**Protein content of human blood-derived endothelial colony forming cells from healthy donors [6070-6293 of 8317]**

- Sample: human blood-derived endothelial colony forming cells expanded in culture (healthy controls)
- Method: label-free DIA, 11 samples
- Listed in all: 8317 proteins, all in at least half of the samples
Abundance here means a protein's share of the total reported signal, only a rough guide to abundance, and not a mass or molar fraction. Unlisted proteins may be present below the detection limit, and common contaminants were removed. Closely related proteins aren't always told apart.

| rank | gene | accession | name | share (ppm) |
| --- | --- | --- | --- | --- |
| 6070 | EDEM2 | Q9BV94 | ER degradation-enhancing alpha-mannosidase-like protein 2 | 8.2 |
| 6071 | ZNF618 | Q5T7W0 | Zinc finger protein 618 | 8.2 |
| 6072 | P3H2 | Q8IVL5 | Prolyl 3-hydroxylase 2 | 8.2 |
| 6073 | FBXW11 | Q9UKB1 | F-box/WD repeat-containing protein 11 | 8.2 |
| 6074 | RND3 | P61587 | Rho-related GTP-binding protein RhoE | 8.2 |
| 6075 | TMEM237 | Q96Q45 | Transmembrane protein 237 | 8.2 |
| 6076 | SLC35B1 | P78383 | Solute carrier family 35 member B1 | 8.2 |
| 6077 | GRAMD1A | Q96CP6 | Protein Aster-A | 8.2 |
| 6078 | EFCC1 | Q9HA90 | EF-hand and coiled-coil domain-containing protein 1 | 8.2 |
| 6079 | VAMP4 | O75379 | Vesicle-associated membrane protein 4 | 8.2 |
| 6080 | FBXO21 | O94952 | F-box only protein 21 | 8.2 |
| 6081 | CDKN1B | P46527 | Cyclin-dependent kinase inhibitor 1B | 8.2 |
| 6082 | FHIP2B | Q86V87 | FHF complex subunit HOOK-interacting protein 2B | 8.2 |
| 6083 | DFFB | O76075 | DNA fragmentation factor subunit beta | 8.2 |
| 6084 | TXNL4A | P83876 | Thioredoxin-like protein 4A | 8.2 |
| 6085 | TM2D3 | Q9BRN9 | TM2 domain-containing protein 3 | 8.2 |
| 6086 | HACD2 | Q6Y1H2 | Very-long-chain (3R)-3-hydroxyacyl-CoA dehydratase 2 | 8.2 |
| 6087 | PACC1 | Q9H813 | Proton-activated chloride channel | 8.2 |
| 6088 | CEP89 | Q96ST8 | Centrosomal protein of 89 kDa | 8.2 |
| 6089 | CHST12 | Q9NRB3 | Carbohydrate sulfotransferase 12 | 8.1 |
| 6090 | DCP1B | Q8IZD4 | mRNA-decapping enzyme 1B | 8.1 |
| 6091 | CALCOCO1 | Q9P1Z2 | Calcium-binding and coiled-coil domain-containing protein 1 | 8.1 |
| 6092 | GDAP2 | Q9NXN4 | Ganglioside-induced differentiation-associated protein 2 | 8.1 |
| 6093 | CACTIN | Q8WUQ7 | Splicing factor Cactin | 8.1 |
| 6094 | ZMYM3 | Q14202 | Zinc finger MYM-type protein 3 | 8.1 |
| 6095 | IDS | P22304 | Iduronate 2-sulfatase | 8.1 |
| 6096 | SUPT7L | O94864 | STAGA complex 65 subunit gamma | 8.1 |
| 6097 | RLIG1 | Q8N999 | RNA ligase 1 | 8.1 |
| 6098 | ARHGAP12 | Q8IWW6 | Rho GTPase-activating protein 12 | 8.1 |
| 6099 | SNX13 | Q9Y5W8 | Sorting nexin-13 | 8.1 |
| 6100 | TDP2 | O95551 | Tyrosyl-DNA phosphodiesterase 2 | 8.1 |
| 6101 | VGLL4 | Q14135 | Transcription cofactor vestigial-like protein 4 | 8.1 |
| 6102 | RNASE1 | P07998 | Ribonuclease pancreatic | 8.1 |
| 6103 | ABCA6 | Q8N139 | ATP-binding cassette sub-family A member 6 | 8.1 |
| 6104 | REEP4 | Q9H6H4 | Receptor expression-enhancing protein 4 | 8.1 |
| 6105 | CENPB | P07199 | Major centromere autoantigen B | 8.1 |
| 6106 | PRMT6 | Q96LA8 | Protein arginine N-methyltransferase 6 | 8.1 |
| 6107 | SMG6 | Q86US8 | Telomerase-binding protein EST1A | 8.1 |
| 6108 | OSBP2 | Q969R2 | Oxysterol-binding protein 2 | 8.1 |
| 6109 | TRUB1 | Q8WWH5 | Pseudouridylate synthase TRUB1 | 8.1 |
| 6110 | RAB34 | Q9BZG1 | Ras-related protein Rab-34 | 8.1 |
| 6111 | KIT | P10721 | Mast/stem cell growth factor receptor Kit | 8.1 |
| 6112 | GDPD1 | Q8N9F7 | Lysophospholipase D GDPD1 | 8.1 |
| 6113 | RPS6KA5 | O75582 | Ribosomal protein S6 kinase alpha-5 | 8 |
| 6114 | CWC25 | Q9NXE8 | Pre-mRNA-splicing factor CWC25 homolog | 8 |
| 6115 | ZNRF1 | Q8ND25 | E3 ubiquitin-protein ligase ZNRF1 | 8 |
| 6116 | CADPS2 | Q86UW7 | Calcium-dependent secretion activator 2 | 8 |
| 6117 | TMEM177 | Q53S58 | Transmembrane protein 177 | 8 |
| 6118 | MTHFR | P42898 | Methylenetetrahydrofolate reductase (NADPH) | 8 |
| 6119 | TCP11L2 | Q8N4U5 | T-complex protein 11-like protein 2 | 8 |
| 6120 | MELTF | P08582 | Melanotransferrin | 8 |
| 6121 | MAD2L1 | Q13257 | Mitotic spindle assembly checkpoint protein MAD2A | 8 |
| 6122 | AFTPH | Q6ULP2 | Aftiphilin | 8 |
| 6123 | ARSK | Q6UWY0 | Arylsulfatase K | 8 |
| 6124 | ANK2 | Q01484 | Ankyrin-2 | 8 |
| 6125 | DGKZ | Q13574 | Diacylglycerol kinase zeta | 8 |
| 6126 | SOX7 | Q9BT81 | Transcription factor SOX-7 | 8 |
| 6127 | LMF1 | Q96S06 | Lipase maturation factor 1 | 8 |
| 6128 | RAF1 | P04049 | RAF proto-oncogene serine/threonine-protein kinase | 8 |
| 6129 | GAS2L1 | Q99501 | GAS2-like protein 1 | 8 |
| 6130 | FBH1 | Q8NFZ0 | F-box DNA helicase 1 | 8 |
| 6131 | GJA4 | P35212 | Gap junction alpha-4 protein | 8 |
| 6132 | MED10 | Q9BTT4 | Mediator of RNA polymerase II transcription subunit 10 | 8 |
| 6133 | IFNGR1 | P15260 | Interferon gamma receptor 1 | 8 |
| 6134 | ARID2 | Q68CP9 | AT-rich interactive domain-containing protein 2 | 8 |
| 6135 | ACAD11 | Q709F0 | Acyl-CoA dehydrogenase family member 11 | 8 |
| 6136 | DNAJB2 | P25686 | DnaJ homolog subfamily B member 2 | 8 |
| 6137 | PAAT | Q9H8K7 | ATPase PAAT | 8 |
| 6138 | IFT22 | Q9H7X7 | Intraflagellar transport protein 22 homolog | 7.9 |
| 6139 | SEMA4C | Q9C0C4 | Semaphorin-4C | 7.9 |
| 6140 | AKAP10 | O43572 | A-kinase anchor protein 10, mitochondrial | 7.9 |
| 6141 | EEF1AKMT1 | Q8WVE0 | EEF1A lysine methyltransferase 1 | 7.9 |
| 6142 | PDE3A | Q14432 | cGMP-inhibited 3',5'-cyclic phosphodiesterase 3A | 7.9 |
| 6143 | XPA | P23025 | DNA repair protein complementing XP-A cells | 7.9 |
| 6144 | CIAO3 | Q9H6Q4 | Cytosolic iron-sulfur assembly component 3 | 7.9 |
| 6145 | HABP4 | Q5JVS0 | Intracellular hyaluronan-binding protein 4 | 7.9 |
| 6146 | WDR53 | Q7Z5U6 | WD repeat-containing protein 53 | 7.9 |
| 6147 | ATF6 | P18850 | Cyclic AMP-dependent transcription factor ATF-6 alpha | 7.9 |
| 6148 | ACVR1 | Q04771 | Activin receptor type-1 | 7.9 |
| 6149 | UTP25 | Q68CQ4 | U3 small nucleolar RNA-associated protein 25 homolog | 7.9 |
| 6150 | HEMK2 | Q9Y5N5 | Methyltransferase HEMK2 | 7.9 |
| 6151 | LAMA3 | Q16787 | Laminin subunit alpha-3 | 7.9 |
| 6152 | DOLK | Q9UPQ8 | Dolichol kinase | 7.9 |
| 6153 | GALNT4 | Q8N4A0 | Polypeptide N-acetylgalactosaminyltransferase 4 | 7.9 |
| 6154 | MGAT4B | Q9UQ53 | Alpha-1,3-mannosyl-glycoprotein 4-beta-N-acetylglucosaminyltransferase B | 7.9 |
| 6155 | SIDT2 | Q8NBJ9 | SID1 transmembrane family member 2 | 7.9 |
| 6156 | CYTH2 | Q99418 | Cytohesin-2 | 7.9 |
| 6157 | PCNT | O95613 | Pericentrin | 7.9 |
| 6158 | PARD3 | Q8TEW0 | Partitioning defective 3 homolog | 7.9 |
| 6159 | NFIA | Q12857 | Nuclear factor 1 A-type | 7.9 |
| 6160 | SDHAF2 | Q9NX18 | Succinate dehydrogenase assembly factor 2, mitochondrial | 7.9 |
| 6161 | WDR89 | Q96FK6 | WD repeat-containing protein 89 | 7.9 |
| 6162 | MFNG | O00587 | Beta-1,3-N-acetylglucosaminyltransferase manic fringe | 7.8 |
| 6163 | CXCR4 | P61073 | C-X-C chemokine receptor type 4 | 7.8 |
| 6164 | UBE3B | Q7Z3V4 | Ubiquitin-protein ligase E3B | 7.8 |
| 6165 | CACUL1 | Q86Y37 | CDK2-associated and cullin domain-containing protein 1 | 7.8 |
| 6166 | PIGU | Q9H490 | GPI-anchor transamidase component PIGU | 7.8 |
| 6167 | R3HDM4 | Q96D70 | R3H domain-containing protein 4 | 7.8 |
| 6168 | ACTR5 | Q9H9F9 | Actin-related protein 5 | 7.8 |
| 6169 | MATN2 | O00339 | Matrilin-2 | 7.8 |
| 6170 | URGCP | Q8TCY9 | Up-regulator of cell proliferation | 7.8 |
| 6171 | FDX2 | Q6P4F2 | Ferredoxin-2, mitochondrial | 7.8 |
| 6172 | SLC15A4 | Q8N697 | Solute carrier family 15 member 4 | 7.8 |
| 6173 | SETMAR | Q53H47 | Histone-lysine N-methyltransferase SETMAR | 7.8 |
| 6174 | FBXO3 | Q9UK99 | F-box only protein 3 | 7.8 |
| 6175 | FBXO38 | Q6PIJ6 | F-box only protein 38 | 7.7 |
| 6176 | CHST7 | Q9NS84 | Carbohydrate sulfotransferase 7 | 7.7 |
| 6177 | INTS15 | Q96N11 | Integrator complex subunit 15 | 7.7 |
| 6178 | SUMO2 | P61956 | Small ubiquitin-related modifier 2 | 7.7 |
| 6179 | CYP27A1 | Q02318 | Sterol 26-hydroxylase, mitochondrial | 7.7 |
| 6180 | ADGRE5 | P48960 | Adhesion G protein-coupled receptor E5 | 7.7 |
| 6181 | TRAF7 | Q6Q0C0 | E3 ubiquitin-protein ligase TRAF7 | 7.7 |
| 6182 | MUL1 | Q969V5 | Mitochondrial ubiquitin ligase activator of NFKB 1 | 7.7 |
| 6183 | AP4B1 | Q9Y6B7 | AP-4 complex subunit beta-1 | 7.7 |
| 6184 | KIF15 | Q9NS87 | Kinesin-like protein KIF15 | 7.7 |
| 6185 | TM7SF3 | Q9NS93 | Transmembrane 7 superfamily member 3 | 7.7 |
| 6186 | SPRYD3 | Q8NCJ5 | SPRY domain-containing protein 3 | 7.7 |
| 6187 | PRUNE1 | Q86TP1 | Exopolyphosphatase PRUNE1 | 7.7 |
| 6188 | VCAN | P13611 | Versican core protein | 7.7 |
| 6189 | VHL | P40337 | von Hippel-Lindau disease tumor suppressor | 7.7 |
| 6190 | PMF1 | Q6P1K2 | Polyamine-modulated factor 1 | 7.7 |
| 6191 | ST3GAL6 | Q9Y274 | Type 2 lactosamine alpha-2,3-sialyltransferase | 7.7 |
| 6192 | SHROOM1 | Q2M3G4 | Protein Shroom1 | 7.6 |
| 6193 | MICA | Q29983 | MHC class I polypeptide-related sequence A | 7.6 |
| 6194 | ZBED1 | O96006 | E3 SUMO-protein ligase ZBED1 | 7.6 |
| 6195 | PLXNA3 | P51805 | Plexin-A3 | 7.6 |
| 6196 | PIK3CB | P42338 | Phosphatidylinositol 4,5-bisphosphate 3-kinase catalytic subunit beta isoform | 7.6 |
| 6197 | C19orf12 | Q9NSK7 | Protein C19orf12 | 7.6 |
| 6198 | NPRL2 | Q8WTW4 | GATOR1 complex protein NPRL2 | 7.6 |
| 6199 | MDK | P21741 | Midkine | 7.6 |
| 6200 | RENBP | P51606 | N-acylglucosamine 2-epimerase | 7.6 |
| 6201 | SH3RF3 | Q8TEJ3 | E3 ubiquitin-protein ligase SH3RF3 | 7.6 |
| 6202 | SPATA18 | Q8TC71 | Mitochondria-eating protein | 7.6 |
| 6203 | MAPKAPK3 | Q16644 | MAP kinase-activated protein kinase 3 | 7.6 |
| 6204 | FERRY3 | Q9NQ89 | Ferry endosomal RAB5 effector complex subunit 3 | 7.6 |
| 6205 | ACTR6 | Q9GZN1 | Actin-related protein 6 | 7.6 |
| 6206 | EPHA4 | P54764 | Ephrin type-A receptor 4 | 7.6 |
| 6207 | PRKAB2 | O43741 | 5'-AMP-activated protein kinase subunit beta-2 | 7.6 |
| 6208 | PNPLA4 | P41247 | Patatin-like phospholipase domain-containing protein 4 | 7.6 |
| 6209 | KHDC4 | Q7Z7F0 | KH homology domain-containing protein 4 | 7.6 |
| 6210 | CNOT4 | O95628 | CCR4-NOT transcription complex subunit 4 | 7.6 |
| 6211 | DGCR6L | Q9BY27 | Protein DGCR6L | 7.6 |
| 6212 | YDJC | A8MPS7 | Carbohydrate deacetylase | 7.6 |
| 6213 | TMEM14C | Q9P0S9 | Transmembrane protein 14C | 7.6 |
| 6214 | PIGN | O95427 | GPI ethanolamine phosphate transferase 1 | 7.6 |
| 6215 | ECM1 | Q16610 | Extracellular matrix protein 1 | 7.6 |
| 6216 | GAB2 | Q9UQC2 | GRB2-associated-binding protein 2 | 7.6 |
| 6217 | SDHD | O14521 | Succinate dehydrogenase [ubiquinone] cytochrome b small subunit, mitochondrial | 7.5 |
| 6218 | NDUFAF5 | Q5TEU4 | Arginine-hydroxylase NDUFAF5, mitochondrial | 7.5 |
| 6219 | CADM4 | Q8NFZ8 | Cell adhesion molecule 4 | 7.5 |
| 6220 | KLHL42 | Q9P2K6 | Kelch-like protein 42 | 7.5 |
| 6221 | INAFM2 | P0DMQ5 | Putative transmembrane protein INAFM2 | 7.5 |
| 6222 | ABHD4 | Q8TB40 | (Lyso)-N-acylphosphatidylethanolamine lipase | 7.5 |
| 6223 | SDE2 | Q6IQ49 | Splicing regulator SDE2 | 7.5 |
| 6224 | POLR3K | Q9Y2Y1 | DNA-directed RNA polymerase III subunit RPC10 | 7.5 |
| 6225 | PARP10 | Q53GL7 | Protein mono-ADP-ribosyltransferase PARP10 | 7.5 |
| 6226 | SLC4A7 | Q9Y6M7 | Sodium bicarbonate cotransporter 3 | 7.5 |
| 6227 | PCDHGC3 | Q9UN70 | Protocadherin gamma-C3 | 7.5 |
| 6228 | GEMIN8 | Q9NWZ8 | Gem-associated protein 8 | 7.5 |
| 6229 | RCCD1 | A6NED2 | RCC1 domain-containing protein 1 | 7.5 |
| 6230 | RMND5A | Q9H871 | E3 ubiquitin-protein transferase RMND5A | 7.5 |
| 6231 | TIMM10B | Q9Y5J6 | Mitochondrial import inner membrane translocase subunit Tim10 B | 7.5 |
| 6232 | CTDNEP1 | O95476 | CTD nuclear envelope phosphatase 1 | 7.5 |
| 6233 | INO80C | Q6PI98 | INO80 complex subunit C | 7.5 |
| 6234 | KCMF1 | Q9P0J7 | E3 ubiquitin-protein ligase KCMF1 | 7.5 |
| 6235 | LGALSL | Q3ZCW2 | Galectin-related protein | 7.5 |
| 6236 | ACTR8 | Q9H981 | Actin-related protein 8 | 7.5 |
| 6237 | PLEKHA5 | Q9HAU0 | Pleckstrin homology domain-containing family A member 5 | 7.5 |
| 6238 | RPS19BP1 | Q86WX3 | Active regulator of SIRT1 | 7.5 |
| 6239 | EHD3 | Q9NZN3 | EH domain-containing protein 3 | 7.5 |
| 6240 | IGF1 | P05019 | Insulin-like growth factor 1 | 7.5 |
| 6241 | GPRIN1 | Q7Z2K8 | G protein-regulated inducer of neurite outgrowth 1 | 7.5 |
| 6242 | WDR20 | Q8TBZ3 | WD repeat-containing protein 20 | 7.4 |
| 6243 | CREBBP | Q92793 | CREB-binding protein | 7.4 |
| 6244 | AGTPBP1 | Q9UPW5 | Cytosolic carboxypeptidase 1 | 7.4 |
| 6245 | N4BP1 | O75113 | NEDD4-binding protein 1 | 7.4 |
| 6246 | PRPF18 | Q99633 | Pre-mRNA-splicing factor 18 | 7.4 |
| 6247 | SSBP3 | Q9BWW4 | Single-stranded DNA-binding protein 3 | 7.4 |
| 6248 | GAS6 | Q14393 | Growth arrest-specific protein 6 | 7.4 |
| 6249 | ATG13 | O75143 | Autophagy-related protein 13 | 7.4 |
| 6250 | AKTIP | Q9H8T0 | AKT-interacting protein | 7.4 |
| 6251 | ORC3 | Q9UBD5 | Origin recognition complex subunit 3 | 7.4 |
| 6252 | FAP | Q12884 | Prolyl endopeptidase FAP | 7.4 |
| 6253 | RC3H2 | Q9HBD1 | Roquin-2 | 7.4 |
| 6254 | TYW5 | A2RUC4 | tRNA wybutosine-synthesizing protein 5 | 7.4 |
| 6255 | SPRY4 | Q9C004 | Protein sprouty homolog 4 | 7.4 |
| 6256 | TOMM40L | Q969M1 | Mitochondrial import receptor subunit TOM40B | 7.4 |
| 6257 | POLR3E | Q9NVU0 | DNA-directed RNA polymerase III subunit RPC5 | 7.4 |
| 6258 | GNPTAB | Q3T906 | N-acetylglucosamine-1-phosphotransferase subunits alpha/beta | 7.4 |
| 6259 | DNAJA4 | Q8WW22 | DnaJ homolog subfamily A member 4 | 7.4 |
| 6260 | STX17 | P56962 | Syntaxin-17 | 7.4 |
| 6261 | XYLT2 | Q9H1B5 | Xylosyltransferase 2 | 7.4 |
| 6262 | MBD1 | Q9UIS9 | Methyl-CpG-binding domain protein 1 | 7.4 |
| 6263 | ZNF318 | Q5VUA4 | Zinc finger protein 318 | 7.4 |
| 6264 | DSP | P15924 | Desmoplakin | 7.4 |
| 6265 | SLC30A6 | Q6NXT4 | Zinc transporter 6 | 7.3 |
| 6266 | CALCOCO2 | Q13137 | Calcium-binding and coiled-coil domain-containing protein 2 | 7.3 |
| 6267 | PRKG1 | Q13976 | cGMP-dependent protein kinase 1 | 7.3 |
| 6268 | NCOA3 | Q9Y6Q9 | Nuclear receptor coactivator 3 | 7.3 |
| 6269 | AGAP1 | Q9UPQ3 | Arf-GAP with GTPase, ANK repeat and PH domain-containing protein 1 | 7.3 |
| 6270 | GPSM3 | Q9Y4H4 | G-protein-signaling modulator 3 | 7.3 |
| 6271 | YBEY | P58557 | Endoribonuclease YbeY | 7.3 |
| 6272 | FAM184A | Q8NB25 | Protein FAM184A | 7.3 |
| 6273 | CSF1 | P09603 | Macrophage colony-stimulating factor 1 | 7.3 |
| 6274 | MAN1C1 | Q9NR34 | Mannosyl-oligosaccharide 1,2-alpha-mannosidase IC | 7.3 |
| 6275 | CRCP | O75575 | DNA-directed RNA polymerase III subunit RPC9 | 7.3 |
| 6276 | CYLD | Q9NQC7 | Ubiquitin carboxyl-terminal hydrolase CYLD | 7.3 |
| 6277 | CLSTN3 | Q9BQT9 | Calsyntenin-3 | 7.3 |
| 6278 | NFRKB | Q6P4R8 | Nuclear factor related to kappa-B-binding protein | 7.3 |
| 6279 | TMEM63A | O94886 | Mechanosensitive cation channel TMEM63A | 7.3 |
| 6280 | NHEJ1 | Q9H9Q4 | Non-homologous end-joining factor 1 | 7.3 |
| 6281 | FLCN | Q8NFG4 | Folliculin | 7.3 |
| 6282 | TCEA2 | Q15560 | Transcription elongation factor A protein 2 | 7.3 |
| 6283 | ODF2 | Q5BJF6 | Outer dense fiber protein 2 | 7.3 |
| 6284 | CDYL2 | Q8N8U2 | Chromodomain Y-like protein 2 | 7.3 |
| 6285 | NUAK1 | O60285 | NUAK family SNF1-like kinase 1 | 7.3 |
| 6286 | ZMYM2 | Q9UBW7 | Zinc finger MYM-type protein 2 | 7.3 |
| 6287 | TNS3 | Q68CZ2 | Tensin-3 | 7.2 |
| 6288 | CYB5R2 | Q6BCY4 | NADH-cytochrome b5 reductase 2 | 7.2 |
| 6289 | SIKE1 | Q9BRV8 | Suppressor of IKBKE 1 | 7.2 |
| 6290 | PPP1R16A | Q96I34 | Protein phosphatase 1 regulatory subunit 16A | 7.2 |
| 6291 | PJA2 | O43164 | E3 ubiquitin-protein ligase Praja-2 | 7.2 |
| 6292 | WHR1 | P49842 | Winged helix repair factor 1 | 7.2 |
| 6293 | GPAT4 | Q86UL3 | Glycerol-3-phosphate acyltransferase 4 | 7.2 |